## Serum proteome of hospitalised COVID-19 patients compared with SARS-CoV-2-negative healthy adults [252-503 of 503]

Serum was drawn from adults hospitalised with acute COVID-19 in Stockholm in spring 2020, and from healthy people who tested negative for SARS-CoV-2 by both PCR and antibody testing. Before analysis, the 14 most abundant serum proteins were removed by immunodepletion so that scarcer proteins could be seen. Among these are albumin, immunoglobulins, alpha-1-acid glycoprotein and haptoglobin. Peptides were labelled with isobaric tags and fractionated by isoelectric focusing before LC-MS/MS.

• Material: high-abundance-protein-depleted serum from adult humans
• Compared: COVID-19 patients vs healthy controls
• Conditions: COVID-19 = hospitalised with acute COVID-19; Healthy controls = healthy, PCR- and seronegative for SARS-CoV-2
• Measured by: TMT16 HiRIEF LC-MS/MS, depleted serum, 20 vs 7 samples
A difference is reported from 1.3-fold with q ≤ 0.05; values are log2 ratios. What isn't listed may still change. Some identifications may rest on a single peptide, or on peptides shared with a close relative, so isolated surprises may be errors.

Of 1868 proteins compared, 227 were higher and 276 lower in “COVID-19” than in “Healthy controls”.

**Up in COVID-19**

| Gene | Protein name | Log2 ratio | Same direction in | q |
| --- | --- | --- | --- | --- |
| NADK | NAD kinase | +0.5 | 10/10 | 0.001 |
| RFNG | RFNG O-fucosylpeptide 3-beta-N-acetylglucosaminyltransferase | +0.5 | 10/10 | 0.008 |
| PSMB6 | Proteasome subunit beta type-6 | +0.5 | 20/20 | 0.002 |
| S100A12 | Protein S100-A12 | +0.5 | 19/20 | 0.01 |
| IGLV3-25 | Immunoglobulin lambda variable 3-25 | +0.5 | 16/20 | 0.03 |
| S100A6 | S100 calcium binding protein A6 | +0.5 | 19/20 | 0.006 |
| EEF1G | Elongation factor 1-gamma | +0.5 | 20/20 | 8e-05 |
| LCP2 | lymphocyte cytosolic protein 2 | +0.5 | 18/20 | 0.002 |
| PARP14 | poly(ADP-ribose) polymerase family member 14 | +0.5 | 10/10 | 0.01 |
| VWF | von Willebrand factor | +0.5 | 20/20 | 4e-05 |
| CYRIB | CYFIP-related Rac1 interactor B | +0.5 | 20/20 | 9e-05 |
| DUSP3 | dual specificity phosphatase 3 | +0.5 | 18/20 | 0.009 |
| PYGL | Glycogen phosphorylase, liver form | +0.5 | 19/20 | 0.005 |
| BAG6 | BAG cochaperone 6 | +0.5 | 10/10 | 0.005 |
| TAGLN2 | transgelin 2 | +0.5 | 18/20 | 0.02 |
| SERPINI1 | serpin family I member 1 | +0.5 | 19/20 | 0.001 |
| PSMA6 | Proteasome subunit alpha type-6 | +0.5 | 20/20 | 0.0006 |
| PTBP2 | polypyrimidine tract binding protein 2 | +0.5 | 10/10 | 0.003 |
| CNN2 | calponin 2 | +0.5 | 17/20 | 0.03 |
| EEF1A1 | eukaryotic translation elongation factor 1 alpha 1 | +0.5 | 20/20 | 0.002 |
| FTH1 | ferritin heavy chain 1 | +0.5 | 19/20 | 0.02 |
| ENSP00000453089.2 | novel protein | +0.5 | 20/20 | 0.002 |
| RAB10 | Ras-related protein Rab-10 | +0.5 | 19/20 | 0.02 |
| MIA3 | Transport and Golgi organization protein 1 homolog | +0.5 | 15/20 | 0.01 |
| DSTN | destrin, actin depolymerizing factor | +0.5 | 19/20 | 0.006 |
| GPI | Glucose-6-phosphate isomerase | +0.5 | 20/20 | 0.0003 |
| XDH | Xanthine dehydrogenase/oxidase | +0.5 | 10/10 | 0.01 |
| ST13 | Hsc70-interacting protein | +0.5 | 20/20 | 0.0006 |
| ALDH9A1 | 4-trimethylaminobutyraldehyde dehydrogenase | +0.5 | 19/20 | 0.02 |
| ITIH3 | Inter-alpha-trypsin inhibitor heavy chain H3 | +0.5 | 19/20 | 0.0003 |
| SERPINB1 | Leukocyte elastase inhibitor | +0.5 | 18/20 | 0.003 |
| PSAT1 | Phosphoserine aminotransferase | +0.5 | 18/20 | 0.01 |
| STAT1 | Signal transducer and activator of transcription 1-alpha/beta | +0.5 | 20/20 | 6e-05 |
| OAF | Out at first protein homolog | +0.5 | 20/20 | 0.0008 |
| C20orf27 | chromosome 20 open reading frame 27 | +0.5 | 9/10 | 0.04 |
| CAT | Catalase | +0.5 | 19/20 | 0.001 |
| ATP6AP1 | ATPase H+ transporting accessory protein 1 | +0.5 | 20/20 | 2e-05 |
| UGP2 | UTP--glucose-1-phosphate uridylyltransferase | +0.5 | 18/20 | 0.01 |
| RANBP1 | RAN binding protein 1 | +0.5 | 18/20 | 0.005 |
| PSMA3 | Proteasome subunit alpha type-3 | +0.5 | 20/20 | 0.004 |
| S100A4 | Protein S100-A4 | +0.5 | 19/20 | 0.008 |
| SH3BGRL2 | SH3 domain-binding glutamic acid-rich-like protein 2 | +0.5 | 17/20 | 0.04 |
| ENO1 | Alpha-enolase | +0.5 | 19/20 | 0.0005 |
| TFPI | Tissue factor pathway inhibitor | +0.5 | 20/20 | 0.002 |
| SULT1A1 | sulfotransferase family 1A member 1 | +0.5 | 10/10 | 0.02 |
| MGAT1 | Alpha-1,3-mannosyl-glycoprotein 2-beta-N-acetylglucosaminyltransferase | +0.5 | 20/20 | 0.0002 |
| ANP32A | acidic nuclear phosphoprotein 32 family member A | +0.5 | 19/20 | 0.01 |
| CALD1 | caldesmon 1 | +0.5 | 17/20 | 0.04 |
| EIF2S2 | Eukaryotic translation initiation factor 2 subunit 2 | +0.5 | 10/10 | 0.01 |
| SFN | 14-3-3 protein sigma | +0.5 | 9/10 | 0.01 |
| HSP90AB1 | Heat shock protein HSP 90-beta | +0.5 | 20/20 | 0.0001 |
| NAP1L1 | nucleosome assembly protein 1 like 1 | +0.4 | 19/20 | 0.009 |
| SHISA5 | shisa family member 5 | +0.4 | 10/10 | 0.04 |
| GNPDA1 | glucosamine-6-phosphate deaminase 1 | +0.4 | 10/10 | 0.02 |
| PGD | 6-phosphogluconate dehydrogenase, decarboxylating | +0.4 | 19/20 | 0.007 |
| GPX1 | Glutathione peroxidase 1 | +0.4 | 16/20 | 0.05 |
| CBR1 | Carbonyl reductase [NADPH] 1 | +0.4 | 19/20 | 4e-05 |
| MYDGF | myeloid derived growth factor | +0.4 | 9/10 | 0.04 |
| ABI1 | Abl interactor 1 | +0.4 | 19/20 | 0.003 |
| TBCA | tubulin folding cofactor A | +0.4 | 19/20 | 0.02 |
| PRDX3 | Thioredoxin-dependent peroxide reductase, mitochondrial | +0.4 | 18/20 | 0.002 |
| TXNRD1 | thioredoxin reductase 1 | +0.4 | 20/20 | 0.0008 |
| ADSS2 | Adenylosuccinate synthetase isozyme 2 | +0.4 | 17/20 | 0.009 |
| LSM8 | LSM8 homolog, U6 small nuclear RNA associated | +0.4 | 10/10 | 0.009 |
| CRKL | Crk-like protein | +0.4 | 17/20 | 0.01 |
| RPIA | Ribose-5-phosphate isomerase | +0.4 | 19/20 | 0.01 |
| TXNDC12 | Thioredoxin domain-containing protein 12 | +0.4 | 9/10 | 0.03 |
| RDX | radixin | +0.4 | 19/20 | 0.0007 |
| PPIA | Peptidyl-prolyl cis-trans isomerase A | +0.4 | 19/20 | 0.006 |
| FGFR2 | fibroblast growth factor receptor 2 | +0.4 | 19/20 | 0.02 |
| UBB | ubiquitin B | +0.4 | 18/20 | 0.001 |
| PFN1 | Profilin-1 | +0.4 | 19/20 | 0.007 |
| CD74 | HLA class II histocompatibility antigen gamma chain | +0.4 | 10/10 | 0.001 |
| PPP1CA | protein phosphatase 1 catalytic subunit alpha | +0.4 | 19/20 | 8e-05 |
| GAPDH | Glyceraldehyde-3-phosphate dehydrogenase | +0.4 | 20/20 | 0.004 |
| UBE2V1 | Ubiquitin-conjugating enzyme E2 variant 1 | +0.4 | 20/20 | 0.0007 |
| EFNA1 | Ephrin-A1 | +0.4 | 10/10 | 0.03 |
| MAT2A | S-adenosylmethionine synthase isoform type-2 | +0.4 | 18/20 | 0.004 |
| VAMP8 | vesicle associated membrane protein 8 | +0.4 | 18/20 | 0.008 |
| HTT | huntingtin | +0.4 | 9/10 | 0.04 |
| GDI2 | Rab GDP dissociation inhibitor beta | +0.4 | 19/20 | 0.001 |
| PSMB4 | Proteasome subunit beta type-4 | +0.4 | 17/20 | 0.003 |
| IDH1 | Isocitrate dehydrogenase [NADP] cytoplasmic | +0.4 | 19/20 | 0.005 |
| VIM | Vimentin | +0.4 | 18/20 | 0.006 |
| EMD | emerin | +0.4 | 20/20 | 0.01 |
| PTBP1 | polypyrimidine tract binding protein 1 | +0.4 | 19/20 | 0.005 |
| BGN | Biglycan | +0.4 | 19/20 | 0.002 |
| HPSE | Heparanase | +0.4 | 20/20 | 0.0007 |
| ALDH1A1 | Aldehyde dehydrogenase 1A1 | +0.4 | 17/20 | 0.05 |
| ATP6V1A | V-type proton ATPase catalytic subunit A | +0.4 | 17/20 | 0.04 |
| TOM1L2 | TOM1-like protein 2 | +0.4 | 10/10 | 0.05 |
| COTL1 | Coactosin-like protein | +0.4 | 18/20 | 0.01 |
| EPS15L1 | Epidermal growth factor receptor substrate 15-like 1 | +0.4 | 18/20 | 0.03 |
| SCLY | Selenocysteine lyase | +0.4 | 10/10 | 0.04 |
| GPSM3 | G protein signaling modulator 3 | +0.4 | 10/10 | 0.02 |
| SAA1 | Serum amyloid A-1 protein | +0.4 | 17/20 | 0.02 |
| CACYBP | Calcyclin-binding protein | +0.4 | 18/20 | 0.004 |
| PARK7 | Parkinsonism associated deglycase | +0.4 | 18/20 | 0.004 |
| HSPA4 | Heat shock 70 kDa protein 4 | +0.4 | 20/20 | 0.0004 |
| SAA2 | Serum amyloid A-2 protein | +0.4 | 16/20 | 0.04 |
| SKP1 | S-phase kinase-associated protein 1 | +0.4 | 20/20 | 0.0001 |
| AMPD2 | adenosine monophosphate deaminase 2 | +0.4 | 18/20 | 0.01 |

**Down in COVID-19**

| Gene | Description | Log2 ratio | Same direction in | q |
| --- | --- | --- | --- | --- |
| CYFIP1 | Cytoplasmic FMR1-interacting protein 1 | -0.6 | 19/20 | 0.001 |
| IGFBP7 | Insulin-like growth factor-binding protein 7 | -0.6 | 20/20 | 8e-05 |
| CKAP4 | Cytoskeleton-associated protein 4 | -0.6 | 9/10 | 0.04 |
| AKAP12 | A-kinase anchor protein 12 | -0.6 | 10/10 | 0.0009 |
| HEG1 | heart development protein with EGF like domains 1 | -0.6 | 20/20 | 3e-05 |
| RGMA | repulsive guidance molecule BMP co-receptor a | -0.6 | 18/20 | 0.0002 |
| RALB | RAS like proto-oncogene B | -0.6 | 10/10 | 0.01 |
| ICOSLG | ICOS ligand | -0.6 | 20/20 | 4e-05 |
| ZG16 | Zymogen granule membrane protein 16 | -0.6 | 20/20 | 5e-06 |
| SERPINA5 | Plasma serine protease inhibitor | -0.6 | 18/20 | 0.0001 |
| GPLD1 | Phosphatidylinositol-glycan-specific phospholipase D | -0.6 | 20/20 | 0.0001 |
| ZBTB18 | Zinc finger and BTB domain-containing protein 18 | -0.6 | 10/10 | 0.004 |
| NECTIN1 | Nectin-1 | -0.6 | 20/20 | 2e-06 |
| ANTXR2 | Anthrax toxin receptor 2 | -0.6 | 19/20 | 0.0002 |
| SDK1 | sidekick cell adhesion molecule 1 | -0.5 | 20/20 | 3e-05 |
| NRXN3 | Neurexin-3 | -0.5 | 10/10 | 0.01 |
| LPL | Lipoprotein lipase | -0.5 | 10/10 | 0.006 |
| IL1RAP | Interleukin-1 receptor accessory protein | -0.5 | 20/20 | 5e-05 |
| CSE1L | Exportin-2 | -0.5 | 10/10 | 0.01 |
| PPM1A | Protein phosphatase 1A | -0.5 | 20/20 | 2e-05 |
| TNXB | tenascin XB | -0.5 | 20/20 | 2e-06 |
| LOXL3 | lysyl oxidase like 3 | -0.5 | 19/20 | 0.0001 |
| CDH15 | Cadherin-15 | -0.5 | 10/10 | 0.02 |
| LRRC4B | leucine rich repeat containing 4B | -0.5 | 9/10 | 0.009 |
| COL4A2 | collagen type IV alpha 2 chain | -0.5 | 20/20 | 4e-05 |
| ACTR2 | Actin-related protein 2 | -0.5 | 17/20 | 0.009 |
| IVL | Involucrin | -0.5 | 20/20 | 0.0003 |
| NCAM2 | neural cell adhesion molecule 2 | -0.5 | 20/20 | 3e-07 |
| IHH | Indian hedgehog protein | -0.5 | 20/20 | 3e-06 |
| CD276 | CD276 molecule | -0.5 | 10/10 | 0.05 |
| SERPINC1 | Antithrombin-III | -0.5 | 19/20 | 0.0006 |
| FLNB | filamin B | -0.5 | 9/10 | 0.03 |
| SEMA6D | Semaphorin-6D | -0.5 | 9/10 | 0.008 |
| CNTN1 | Contactin-1 | -0.5 | 20/20 | 9e-05 |
| AFM | Afamin | -0.5 | 20/20 | 2e-05 |
| CD109 | CD109 antigen | -0.5 | 20/20 | 5e-05 |
| GABARAP | GABA type A receptor-associated protein | -0.5 | 10/10 | 0.01 |
| PLXDC1 | Plexin domain-containing protein 1 | -0.5 | 20/20 | 6e-06 |
| LSAMP | limbic system associated membrane protein | -0.5 | 20/20 | 7e-05 |
| FSCN1 | Fascin | -0.5 | 10/10 | 0.007 |
| EPB41 | erythrocyte membrane protein band 4.1 | -0.5 | 20/20 | 7e-05 |
| TSPAN9 | tetraspanin 9 | -0.5 | 10/10 | 0.01 |
| CTBS | Di-N-acetylchitobiase | -0.5 | 19/20 | 9e-05 |
| KIT | KIT proto-oncogene, receptor tyrosine kinase | -0.5 | 20/20 | 0.0007 |
| ITGB3 | Integrin beta-3 | -0.5 | 17/20 | 0.02 |
| PROZ | Vitamin K-dependent protein Z | -0.5 | 19/20 | 0.002 |
| CDH5 | Cadherin-5 | -0.5 | 20/20 | 3e-06 |
| CPA3 | Mast cell carboxypeptidase A | -0.5 | 19/20 | 0.0004 |
| SELENOP | selenoprotein P | -0.5 | 20/20 | 3e-05 |
| RGS18 | Regulator of G-protein signaling 18 | -0.5 | 10/10 | 0.02 |
| CD99 | CD99 antigen | -0.5 | 20/20 | 1e-05 |
| MASP1 | Mannan-binding lectin serine protease 1 | -0.5 | 19/20 | 0.0008 |
| UPB1 | beta-ureidopropionase 1 | -0.5 | 10/10 | 0.008 |
| HGFAC | Hepatocyte growth factor activator serine protease | -0.5 | 18/20 | 0.009 |
| CNTN4 | Contactin-4 | -0.5 | 20/20 | 3e-06 |
| IGFALS | Insulin-like growth factor-binding protein complex acid labile subunit | -0.5 | 19/20 | 0.0005 |
| CHRDL2 | chordin like 2 | -0.5 | 10/10 | 0.001 |
| PLD3 | 5'-3' exonuclease PLD3 | -0.5 | 10/10 | 0.02 |
| LBR | lamin B receptor | -0.5 | 10/10 | 0.03 |
| AHSG | Alpha-2-HS-glycoprotein | -0.5 | 20/20 | 3e-05 |
| ATP2A2 | Sarcoplasmic/endoplasmic reticulum calcium ATPase 2 | -0.5 | 10/10 | 0.02 |
| TF | Serotransferrin | -0.5 | 20/20 | 4e-05 |
| MOGS | mannosyl-oligosaccharide glucosidase | -0.5 | 17/20 | 0.008 |
| IL1R2 | Interleukin-1 receptor type 2 | -0.5 | 20/20 | 8e-05 |
| CNTFR | Ciliary neurotrophic factor receptor subunit alpha | -0.5 | 19/20 | 8e-05 |
| TFG | trafficking from ER to golgi regulator | -0.5 | 17/20 | 0.01 |
| RPLP0 | ribosomal protein lateral stalk subunit P0 | -0.5 | 17/20 | 0.04 |
| CD93 | Complement component C1q receptor | -0.5 | 20/20 | 8e-05 |
| PCYOX1 | Prenylcysteine oxidase 1 | -0.5 | 19/20 | 0.002 |
| EEF1B2 | eukaryotic translation elongation factor 1 beta 2 | -0.5 | 15/20 | 0.007 |
| PDGFD | platelet derived growth factor D | -0.5 | 10/10 | 0.001 |
| OLFM2 | olfactomedin 2 | -0.5 | 16/20 | 0.005 |
| ARHGAP35 | Rho GTPase activating protein 35 | -0.5 | 18/20 | 0.03 |
| ITGA7 | integrin subunit alpha 7 | -0.5 | 10/10 | 0.004 |
| PTPRS | Receptor-type tyrosine-protein phosphatase S | -0.5 | 20/20 | 5e-05 |
| SDK2 | Protein sidekick-2 | -0.5 | 10/10 | 0.002 |
| COL6A2 | Collagen alpha-2(VI) chain | -0.5 | 19/20 | 0.0006 |
| CHGB | chromogranin B | -0.5 | 10/10 | 0.01 |
| PCOLCE | Procollagen C-endopeptidase enhancer 1 | -0.5 | 19/20 | 7e-05 |
| SNRPD1 | small nuclear ribonucleoprotein D1 polypeptide | -0.5 | 10/10 | 0.02 |
| PTGDS | Prostaglandin-H2 D-isomerase | -0.5 | 19/20 | 0.001 |
| NOTCH1 | notch receptor 1 | -0.5 | 19/20 | 0.0005 |
| XRCC5 | X-ray repair cross-complementing protein 5 | -0.5 | 10/10 | 0.02 |
| GHR | growth hormone receptor | -0.5 | 19/20 | 0.02 |
| NTRK2 | neurotrophic receptor tyrosine kinase 2 | -0.5 | 19/20 | 0.001 |
| PLTP | Phospholipid transfer protein | -0.4 | 19/20 | 0.0009 |
| CAPZA2 | capping actin protein of muscle Z-line subunit alpha 2 | -0.4 | 19/20 | 0.0009 |
| MSTN | Growth/differentiation factor 8 | -0.4 | 20/20 | 0.0004 |
| MENT | Protein MENT | -0.4 | 20/20 | 0.006 |
| SEMA3A | Semaphorin-3A | -0.4 | 20/20 | 0.0001 |
| IGFBP6 | Insulin-like growth factor-binding protein 6 | -0.4 | 19/20 | 0.001 |
| ITIH2 | Inter-alpha-trypsin inhibitor heavy chain H2 | -0.4 | 20/20 | 0.0001 |
| PSMD2 | proteasome 26S subunit ubiquitin receptor, non-ATPase 2 | -0.4 | 18/20 | 0.009 |
| GPX4 | glutathione peroxidase 4 | -0.4 | 17/20 | 0.02 |
| GNAQ | Guanine nucleotide-binding protein G(q) subunit alpha | -0.4 | 9/10 | 0.04 |
| PGLYRP2 | N-acetylmuramoyl-L-alanine amidase | -0.4 | 20/20 | 3e-05 |
| ADGRG2 | Adhesion G-protein coupled receptor G2 | -0.4 | 20/20 | 8e-05 |
| CD34 | CD34 molecule | -0.4 | 20/20 | 0.002 |
| PODXL | Podocalyxin | -0.4 | 10/10 | 0.003 |
| ITGA2 | Integrin alpha-2 | -0.4 | 19/20 | 0.002 |
| COL1A1 | Collagen alpha-1(I) chain | -0.4 | 19/20 | 0.003 |
| MYOC | Myocilin | -0.4 | 18/20 | 0.002 |
| APOH | Beta-2-glycoprotein 1 | -0.4 | 19/20 | 0.003 |
| ISLR | Immunoglobulin superfamily containing leucine-rich repeat protein | -0.4 | 20/20 | 0.0003 |
| CACNA2D1 | Voltage-dependent calcium channel subunit alpha-2/delta-1 | -0.4 | 10/10 | 0.003 |
| FBLN1 | Fibulin-1 | -0.4 | 19/20 | 0.002 |
| SRC | Proto-oncogene tyrosine-protein kinase Src | -0.4 | 18/20 | 0.003 |
| LALBA | Alpha-lactalbumin | -0.4 | 10/10 | 0.02 |
| ROBO1 | Roundabout homolog 1 | -0.4 | 20/20 | 4e-05 |
| GPNMB | Transmembrane glycoprotein NMB | -0.4 | 20/20 | 0.0005 |
| SNED1 | Sushi, nidogen and EGF-like domain-containing protein 1 | -0.4 | 20/20 | 1e-05 |
| RAB8A | Ras-related protein Rab-8A | -0.4 | 10/10 | 0.008 |
| POSTN | Periostin | -0.4 | 18/20 | 0.009 |
| RTN4RL2 | Reticulon-4 receptor-like 2 | -0.4 | 20/20 | 4e-05 |
| ROBO4 | Roundabout homolog 4 | -0.4 | 18/20 | 0.003 |
| BOC | BOC cell adhesion associated, oncogene regulated | -0.4 | 10/10 | 0.003 |
| RTN4 | Reticulon-4 | -0.4 | 10/10 | 0.01 |
| LYVE1 | Lymphatic vessel endothelial hyaluronic acid receptor 1 | -0.4 | 19/20 | 0.002 |
| CRIP1 | Cysteine-rich protein 1 | -0.4 | 10/10 | 0.01 |
| CTSS | cathepsin S | -0.4 | 20/20 | 0.0006 |
| PTPRZ1 | protein tyrosine phosphatase receptor type Z1 | -0.4 | 18/20 | 0.003 |
| ITLN1 | Intelectin-1 | -0.4 | 17/20 | 0.003 |
| TIMP2 | Metalloproteinase inhibitor 2 | -0.4 | 19/20 | 0.003 |
| GALNS | N-acetylgalactosamine-6-sulfatase | -0.4 | 19/20 | 0.003 |
| LMAN1 | Protein ERGIC-53 | -0.4 | 9/10 | 0.05 |
| BTD | Biotinidase | -0.4 | 20/20 | 0.0005 |
| MMP2 | 72 kDa type IV collagenase | -0.4 | 19/20 | 0.0008 |
| PTPRG | Receptor-type tyrosine-protein phosphatase gamma | -0.4 | 19/20 | 8e-05 |
| MGAT5 | Alpha-1,6-mannosylglycoprotein 6-beta-N-acetylglucosaminyltransferase A | -0.4 | 20/20 | 0.0008 |
| DPYSL2 | Dihydropyrimidinase-related protein 2 | -0.4 | 8/10 | 0.04 |
| TOP2A | DNA topoisomerase 2-alpha | -0.4 | 10/10 | 0.02 |
| PCDH18 | Protocadherin-18 | -0.4 | 20/20 | 5e-05 |
| REG1A | Lithostathine-1-alpha | -0.4 | 19/20 | 0.006 |
| CHL1 | Neural cell adhesion molecule L1-like protein | -0.4 | 18/20 | 0.002 |
| KLK6 | Kallikrein-6 | -0.4 | 19/20 | 0.001 |
| TRHDE | Thyrotropin-releasing hormone-degrading ectoenzyme | -0.4 | 19/20 | 0.005 |
| MEGF9 | Multiple epidermal growth factor-like domains protein 9 | -0.4 | 20/20 | 0.0003 |
| AOC3 | Amine oxidase [copper-containing] 3 | -0.4 | 20/20 | 0.0007 |
| ITGA2B | Integrin alpha-IIb | -0.4 | 17/20 | 0.02 |
| CADM1 | cell adhesion molecule 1 | -0.4 | 20/20 | 0.0001 |
| FGFR1 | Fibroblast growth factor receptor 1 | -0.4 | 19/20 | 0.002 |
| LAMA3 | Laminin subunit alpha-3 | -0.4 | 10/10 | 0.02 |
| ITGA5 | Integrin alpha-5 | -0.4 | 10/10 | 0.003 |
| EXT1 | Exostosin-1 | -0.4 | 19/20 | 0.004 |
| F2R | Proteinase-activated receptor 1 | -0.4 | 10/10 | 0.01 |
| FHOD1 | FH1/FH2 domain-containing protein 1 | -0.4 | 10/10 | 0.004 |
| NEO1 | Neogenin | -0.4 | 19/20 | 0.0002 |
| APOM | Apolipoprotein M | -0.4 | 20/20 | 0.0002 |
| MEPE | matrix extracellular phosphoglycoprotein | -0.4 | 10/10 | 0.01 |
| SPARCL1 | SPARC-like protein 1 | -0.4 | 19/20 | 0.002 |